# At5g44410 (Berberine bridge enzyme-like 27) in Arabidopsis thaliana

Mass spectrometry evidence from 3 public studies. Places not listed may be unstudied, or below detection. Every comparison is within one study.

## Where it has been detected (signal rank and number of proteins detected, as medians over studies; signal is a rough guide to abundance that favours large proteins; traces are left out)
* seed [#3000 of 7800 (1 study)]
* whole plant [#6800 of 10000 (1 study)]

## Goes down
* pNHP1 line vs wild type, in leaves of 28-day-old Arabidopsis thaliana plants: 2.4x (n=3)
* pNHP2 line vs wild type, in leaves of 28-day-old Arabidopsis thaliana plants: 3.1x (n=3)